DDX6 (Probable ATP-dependent RNA helicase DDX6) in Homo sapiens (entries 1 to 259 of 1036)

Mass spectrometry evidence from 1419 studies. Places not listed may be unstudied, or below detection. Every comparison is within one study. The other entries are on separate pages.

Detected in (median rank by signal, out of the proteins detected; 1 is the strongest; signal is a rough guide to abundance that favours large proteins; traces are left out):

- NCI-H660 cells  no. 91 of 9500 (1 study)
- epithelium overlying fibroblastic foci  no. 73 of 2500 (1 study)
- alveoli  no. 61 of 1400 (1 study)
- germinal vesicle oocytes  no. 180 of 6000 (1 study)
- MUTZ-3 cells  no. 150 of 4200 (1 study)
- OCI-Ly1 cells  no. 240 of 7900 (1 study)
- C-28/I2 cells  no. 190 of 3800 (1 study)
- oocytes  no. 140 of 1900 (1 study)
- Flp-In 293 cells  no. 290 of 7700 (1 study)
- HMy2.C1R cells  no. 300 of 7700 (1 study)
- 2-cell embryo  no. 270 of 6100 (1 study)
- HEK293 Flp-In cells  no. 340 of 8400 (1 study)
- LP-1 cells  no. 360 of 8100 (1 study)
- OECM-1 cells  no. 330 of 6700 (1 study)
- telencephalic organoids  no. 320 of 5900 (1 study)
- Merkel cell carcinoma xenograft tumor (Homo sapiens with Mus musculus)  no. 440 of 11000 (1 study)
- lentoid bodies  no. 400 of 8700 (1 study)
- neurons  no. 340 of 5800 (1 study)
- pluripotent stem cells  no. 350 of 5600 (1 study)
- LS1034 cells  no. 430 of 7900 (1 study)
- OE19 cells  no. 280 of 3200 (1 study)
- AC16 cells  no. 390 of 6500 (2 studies, 290 to 500)
- OPM-2 cells  no. 440 of 8100 (1 study)
- trophectoderm-like cells  no. 460 of 8600 (1 study)
- COR-L24 cells  no. 460 of 8500 (1 study)
- iPSC-derived cardiomyocyte differentiation culture  no. 330 of 4400 (1 study)
- IMR-32 cells  no. 290 of 3200 (1 study)
- T-REx-293 cells  no. 430 of 7100 (2 studies, 340 to 520)
- cervical squamous cell carcinoma cells  no. 410 of 6300 (1 study)
- double-positive cells  no. 390 of 5800 (1 study)
- giant cell tumor of bone cells  no. 450 of 7000 (1 study)
- glioma stem cells  no. 450 of 7000 (3 studies, 230 to 570)
- osteosarcoma cells  no. 450 of 7100 (1 study)
- KBM-7 cells  no. 470 of 7500 (1 study)
- KG-1a cells  no. 420 of 6000 (1 study)
- SET-2 cells  no. 420 of 5900 (1 study)
- induced pluripotent stem cells  no. 460 of 7000 (20 studies, middle half 430 to 710)
- HAP1 cells  no. 460 of 7000 (12 studies, middle half 410 to 660)
- A673 cells  no. 430 of 5900 (2 studies, 330 to 530)
- PNT1A cells  no. 410 of 5300 (1 study)
- KARPAS-45 cells  no. 330 of 3400 (1 study)
- iPSC-derived cortical neurons  no. 420 of 5500 (2 studies, 390 to 450)
- TEX cells  no. 480 of 6800 (1 study)
- SW48 cells  no. 340 of 3400 (1 study)
- stem cell-derived cerebral organoids  no. 440 of 5600 (1 study)
- JJN-3 cells  no. 540 of 8400 (1 study)
- low-grade serous ovarian cancer cells  no. 340 of 3400 (1 study)
- CCRF-CEM cells  no. 360 of 3600 (1 study)
- D283 Med cells  no. 580 of 9600 (1 study)
- ALL-SIL cells  no. 340 of 3300 (1 study)
- iPSC-derived neural cells  no. 550 of 8300 (1 study)
- NCI-H929 cells  no. 560 of 8500 (1 study)
- cultured breast cell line  no. 510 of 6900 (1 study)
- WaGa cells (Homo sapiens with Merkel cell polyomavirus)  no. 390 of 4200 (1 study)
- cortical plate  no. 310 of 2600 (1 study)
- neural progenitor cells  no. 470 of 5700 (5 studies, 240 to 760)
- SK-N-BE(2) cells (Homo sapiens with Human alphaherpesvirus 3)  no. 470 of 5600 (1 study)
- medulloblastoma tumor  no. 580 of 8300 (1 study)
- NB1 cells  no. 580 of 8300 (2 studies, 560 to 600)
- SaOS-2 cells  no. 470 of 5400 (2 studies, 340 to 600)
- osteoblasts  no. 540 of 7100 (1 study)
- iPSC-derived neuronal cells  no. 560 of 7600 (1 study)
- MM.1S cells  no. 490 of 5600 (8 studies, middle half 390 to 740)
- iPSC-derived neurons  no. 530 of 6800 (6 studies, 350 to 1100)
- chronic lymphocytic leukemia cells  no. 400 of 3800 (3 studies, 260 to 540)
- A549 cells (Homo sapiens with Simian adenovirus Y25 with Severe acute respiratory syndrome coronavirus 2)  no. 520 of 6400 (1 study)
- memory T cells  no. 490 of 5500 (1 study)
- pluripotent stem cell-derived neurons  no. 420 of 4100 (1 study)
- HFFF-TERT fibroblasts (Homo sapiens with human cytomegalovirus)  no. 500 of 5800 (1 study)
- MOLT-16 cells  no. 390 of 3400 (1 study)
- dentate gyrus  no. 470 of 4900 (1 study)
- medulloblastoma  no. 590 of 7700 (2 studies, 560 to 620)
- Ewing sarcoma cells  no. 580 of 7300 (1 study)
- SK-N-BE(2) cells  no. 550 of 6600 (2 studies, 420 to 670)
- Burkitt lymphoma tumor  no. 470 of 4900 (1 study)
- MDA-MB-231-LM2 cells  no. 510 of 5600 (1 study)
- HBEC3-KT cells  no. 460 of 4600 (1 study)
- HPB-ALL cells  no. 390 of 3200 (1 study)
- KG-1 cells  no. 530 of 6000 (1 study)
- fibroblasts (Homo sapiens with Murine respirovirus)  no. 590 of 7300 (1 study)
- iPSC-derived endothelial cells  no. 560 of 6700 (1 study)
- HSB-2 cells  no. 400 of 3300 (1 study)
- bladder cancer cell lines  no. 490 of 4900 (1 study)
- 451Lu cells  no. 440 of 4000 (1 study)
- SW620 cells  no. 500 of 5000 (6 studies, 350 to 730)
- cultured cancer cells  no. 640 of 8300 (1 study)
- NLF cells  no. 420 of 3600 (1 study)
- MCF7 and T47D cells  no. 620 of 7400 (1 study)
- neural stem cell spheroids  no. 370 of 2600 (1 study)
- OVCAR-8 cells  no. 560 of 6000 (3 studies, 440 to 1000)
- lung adenocarcinoma cells  no. 610 of 7100 (2 studies, 570 to 650)
- naive T cells  no. 530 of 5400 (1 study)
- UM-UC-3 cells  no. 470 of 4100 (2 studies, 300 to 630)
- K029A cells  no. 590 of 6600 (1 study)
- NBL-S cells  no. 450 of 3900 (1 study)
- endothelial cells  no. 480 of 4300 (1 study)
- Ewing sarcoma xenograft tumors (Homo sapiens with Mus musculus)  no. 550 of 5600 (1 study)
- LOUCY cells  no. 440 of 3600 (1 study)
- HMC3 cells  no. 660 of 8100 (2 studies, 500 to 820)
- cortical organoids  no. 510 of 4800 (5 studies, 270 to 760)
- SNU-C5 cells (Homo sapiens with Escherichia coli)  no. 710 of 9100 (1 study)
- 143B cells  no. 500 of 4500 (1 study)
- ERα-CALUX cells  no. 510 of 4700 (1 study)
- lymphoma cell lines  no. 710 of 9100 (1 study)
- SW1990 cells  no. 630 of 7000 (1 study)
- A549 cells (Homo sapiens with Influenza B virus)  no. 550 of 5300 (1 study)
- urothelial tumoroids  no. 460 of 3800 (1 study)
- LS180 cells  no. 780 of 11000 (1 study)
- peripheral blood leukocytes  no. 480 of 4100 (1 study)
- Panc 10.05 cells  no. 560 of 5500 (1 study)
- neural stem cells  no. 700 of 8400 (2 studies, 590 to 800)
- QBI-293 cells  no. 640 of 7000 (1 study)
- blastocyst  no. 580 of 5800 (1 study)
- BT-474 cells  no. 590 of 5800 (4 studies, 430 to 680)
- TIG-3 cells  no. 630 of 6700 (1 study)
- UT-7 cells  no. 590 of 5900 (1 study)
- MFM223 and MDA-MB-231 cells  no. 640 of 6900 (1 study)
- A549 cells (Homo sapiens with Human adenovirus C serotype 5)  no. 580 of 5600 (1 study)
- fibroblasts (Homo sapiens with human cytomegalovirus)  no. 630 of 6600 (1 study)
- iPSC-derived midbrain progenitor cells  no. 630 of 6700 (1 study)
- T-ALL cells  no. 540 of 4800 (2 studies, 530 to 540)
- HCT116 cells  no. 560 of 5100 (34 studies, middle half 450 to 760)
- HEL92.1.7 cells  no. 600 of 5800 (1 study)
- SKOV3-IP1 cells  no. 620 of 6300 (1 study)
- hTERT RPE-1 cells  no. 660 of 7100 (3 studies, 580 to 860)
- P12-ICHIKAWA cells  no. 450 of 3300 (1 study)
- BT-20 cells  no. 610 of 6000 (2 studies, 440 to 780)
- pancreatic cancer cell lines  no. 470 of 3500 (1 study)
- MEG-01 cells  no. 680 of 7300 (2 studies, 530 to 820)
- PEER cells  no. 460 of 3400 (1 study)
- induced neurons  no. 610 of 5900 (5 studies, 450 to 740)
- frontal lobe  no. 430 of 3000 (1 study)
- PeTa cells  no. 480 of 3700 (1 study)
- synovial fibroblasts  no. 450 of 3200 (2 studies, 230 to 670)
- ventricular zone  no. 400 of 2600 (1 study)
- RC-K8 cells  no. 710 of 7800 (1 study)
- cerebral organoids  no. 590 of 5400 (9 studies, middle half 470 to 1100)
- GAMG cells  no. 670 of 7000 (2 studies, 620 to 720)
- N/TERT keratinocytes  no. 550 of 4700 (1 study)
- Flp-In T-REx 293 cells  no. 730 of 8300 (1 study)
- SNU-C5 cells  no. 710 of 8000 (1 study)
- A375 cells  no. 600 of 5600 (16 studies, middle half 450 to 740)
- 1321N1 cells  no. 830 of 11000 (1 study)
- A549-ACE2 cells (Homo sapiens with Severe acute respiratory syndrome-related coronavirus)  no. 610 of 5700 (1 study)
- ME-1 cells  no. 610 of 5800 (1 study)
- iPSC-derived myoblasts  no. 610 of 5700 (1 study)
- MV4-11 cells  no. 650 of 6300 (6 studies, 350 to 780)
- SCaBER cells  no. 600 of 5400 (1 study)
- hematopoietic stem cells  no. 480 of 3500 (1 study)
- A549-ACE2 cells (Homo sapiens with Severe acute respiratory syndrome coronavirus 2)  no. 620 of 5700 (3 studies, 520 to 940)
- NT2 cells  no. 640 of 6100 (2 studies, 630 to 640)
- A549-ACE2 cells  no. 620 of 5700 (3 studies, 520 to 900)
- NT2-D1 cells  no. 570 of 4800 (1 study)
- CD34+ hematopoietic stem/progenitor cells  no. 680 of 7000 (1 study)
- iPS cells  no. 480 of 3400 (5 studies, 420 to 610)
- 1BR3-hTERT cells  no. 710 of 7400 (1 study)
- EGI-1 cells  no. 630 of 5800 (1 study)
- NCI-H1568 cells  no. 710 of 7200 (1 study)
- LGG275 astrocytoma cells  no. 610 of 5300 (1 study)
- mammary epithelial and breast cancer cell lines  no. 550 of 4300 (1 study)
- GSC456 glioblastoma stem cells  no. 710 of 7000 (1 study)
- A2780 cells  no. 660 of 6100 (4 studies, 540 to 1100)
- THP-1 macrophages (Homo sapiens with Vaccinia virus)  no. 720 of 7200 (1 study)
- HT-29 cells  no. 720 of 7100 (6 studies, 460 to 1800)
- SUM159PT cells  no. 640 of 5600 (5 studies, 580 to 1000)
- HL-60 cells  no. 580 of 4600 (6 studies, 360 to 830)
- EOL-1 cells  no. 650 of 5900 (1 study)
- RKO cells  no. 620 of 5200 (9 studies, middle half 500 to 710)
- KM12 cells  no. 640 of 5500 (2 studies, 160 to 1100)
- CD8+ CAR-T cells  no. 690 of 6400 (1 study)
- differentiated neural progenitor cells  no. 670 of 5900 (1 study)
- meibomian gland carcinoma cells  no. 530 of 3800 (1 study)
- SD-1 cells  no. 660 of 5700 (1 study)
- CD4+CCR6+ T cells  no. 620 of 5000 (1 study)
- H1688 cells  no. 410 of 2200 (1 study)
- HEK293 cells  no. 640 of 5400 (53 studies, middle half 540 to 920)
- PL45 cells  no. 440 of 2500 (1 study)
- BE(2)-C cells  no. 650 of 5400 (2 studies, 540 to 750)
- H441 cells  no. 760 of 7600 (3 studies, 490 to 1300)
- iPSC-derived cardiac cells  no. 730 of 6800 (1 study)
- MCF7-TR cells  no. 490 of 3100 (1 study)
- HEK293T cells  no. 620 of 4900 (49 studies, middle half 540 to 800)
- colon cancer cells  no. 690 of 6100 (1 study)
- SW1710 cells  no. 440 of 2500 (1 study)
- WM239A cells  no. 750 of 7200 (1 study)
- HPDE cells  no. 450 of 2500 (1 study)
- 3D bone model  no. 520 of 3300 (1 study)
- SU.86.86 cells  no. 790 of 7900 (1 study)
- H1975 cells  no. 490 of 3000 (1 study)
- PSN1 cells  no. 840 of 8900 (1 study)
- A375R cells  no. 670 of 5600 (1 study)
- lung tumor  no. 620 of 4700 (5 studies, 530 to 2000)
- JeKo-1 cells  no. 670 of 5500 (1 study)
- MNT-1 cells  no. 680 of 5800 (2 studies, 590 to 770)
- OCI-AML5 cells  no. 690 of 5900 (1 study)
- PC-3 cells  no. 690 of 5800 (10 studies, middle half 600 to 740)
- brain organoids (Homo sapiens with Oropouche virus)  no. 650 of 5200 (1 study)
- iPSC-derived dopaminergic neurons  no. 840 of 8800 (1 study)
- SK-N-BE(2)-C cells  no. 620 of 4700 (1 study)
- bronchial epithelial cells (Homo sapiens with Severe acute respiratory syndrome-related coronavirus)  no. 670 of 5400 (1 study)
- LS174T cells  no. 620 of 4700 (2 studies, 450 to 800)
- SH-SY5Y cells  no. 760 of 7100 (16 studies, middle half 610 to 900)
- patient-derived tumoroids  no. 740 of 6600 (1 study)
- HEK293A cells  no. 600 of 4400 (1 study)
- Jurkat cells  no. 690 of 5600 (19 studies, middle half 440 to 850)
- 92-1 cells  no. 500 of 2900 (1 study)
- liver sinusoidal endothelial cells  no. 760 of 6800 (1 study)
- SCC13 cells  no. 610 of 4400 (1 study)
- IGROV1 cells  no. 660 of 5200 (1 study)
- Caco-2 cells (Homo sapiens with Severe acute respiratory syndrome coronavirus 2)  no. 660 of 5100 (4 studies, 450 to 1100)
- gastric cancer cell lines  no. 800 of 7500 (1 study)
- LNCaP cells  no. 660 of 5000 (8 studies, middle half 500 to 740)
- lymphoblastoid cells  no. 560 of 3600 (2 studies, 530 to 590)
- NCI-H1650 cells  no. 540 of 3300 (1 study)
- BxPC-3 cells  no. 540 of 3300 (3 studies, 530 to 730)
- HUVEC-CS cells  no. 720 of 5900 (1 study)
- A549-hACE2 cells (Homo sapiens with Severe acute respiratory syndrome coronavirus 2)  no. 760 of 6700 (1 study)
- NB4 cells  no. 660 of 4900 (2 studies, 600 to 720)
- NALM-6 cells  no. 840 of 8100 (1 study)
- glioblastoma cells  no. 660 of 5000 (6 studies, 530 to 780)
- SW480 cells  no. 750 of 6500 (9 studies, middle half 580 to 910)
- kidney organoids  no. 580 of 3800 (2 studies, 520 to 640)
- fibroblasts  no. 710 of 5700 (6 studies, 570 to 960)
- ES-2 cells  no. 650 of 4800 (1 study)
- HGEK-16 gingival keratinocytes  no. 520 of 3100 (1 study)
- HGEK-16 gingival keratinocytes (Homo sapiens with Aggregatibacter aphrophilus)  no. 540 of 3300 (1 study)
- HFE145 cells  no. 460 of 2400 (1 study)
- dermal microvascular endothelial cells  no. 770 of 6700 (2 studies, 670 to 880)
- iPSC-derived podocytes  no. 550 of 3400 (1 study)
- K562 cells  no. 730 of 5900 (24 studies, middle half 510 to 920)
- U251 cells  no. 700 of 5400 (3 studies, 610 to 1100)
- RD cells  no. 840 of 7700 (2 studies, 610 to 1100)
- RT-112 cells  no. 480 of 2600 (2 studies, 200 to 770)
- 293T cells (Homo sapiens with Severe acute respiratory syndrome coronavirus 2)  no. 840 of 7600 (1 study)
- naive pluripotent stem cells  no. 630 of 4300 (1 study)
- SUIT-2.028 cells  no. 400 of 1700 (1 study)
- A549-hACE2 cells  no. 790 of 6700 (1 study)
- HUVEC  no. 750 of 6000 (7 studies, 400 to 1500)
- fibroblasts (Homo sapiens with Human betaherpesvirus 5)  no. 800 of 6900 (1 study)
- A549 cells  no. 760 of 6200 (31 studies, middle half 620 to 1000)
- bone marrow mesenchymal stem cells  no. 610 of 4000 (3 studies, 500 to 930)
- bronchial epithelial cells (Homo sapiens with Severe acute respiratory syndrome coronavirus 2)  no. 710 of 5400 (1 study)
- mobilized peripheral blood CD34+ cells  no. 880 of 8300 (1 study)
- T47D cells  no. 630 of 4300 (8 studies, middle half 590 to 840)
- MCF-7 cells  no. 630 of 4200 (37 studies, middle half 470 to 750)
- OVSAHO cells  no. 690 of 5000 (1 study)
- Ramos cells  no. 660 of 4500 (5 studies, 440 to 750)
- articular chondrocytes  no. 830 of 7200 (1 study)
- H292 cells  no. 400 of 1700 (1 study)
- Panc-1 cells  no. 740 of 5600 (8 studies, middle half 580 to 790)
- MKN cells  no. 460 of 2200 (1 study)
- bone marrow stromal stem cells  no. 600 of 3700 (1 study)
- epidermis of skin equivalent  no. 600 of 3700 (1 study)
- cancer-associated fibroblasts  no. 810 of 6700 (2 studies, 580 to 1000)
- THP-1 cells (Homo sapiens with Semliki Forest virus)  no. 700 of 4900 (1 study)
- C1R cells  no. 470 of 2200 (1 study)
- acute myeloid leukemia cells  no. 650 of 4300 (1 study)
- HGEK-16 gingival keratinocytes (Homo sapiens with Aggregatibacter aphrophilus with Aggregatibacter actinomycetemcomitans)  no. 570 of 3300 (1 study)
- CD4+ T cells  no. 720 of 5200 (4 studies, 480 to 910)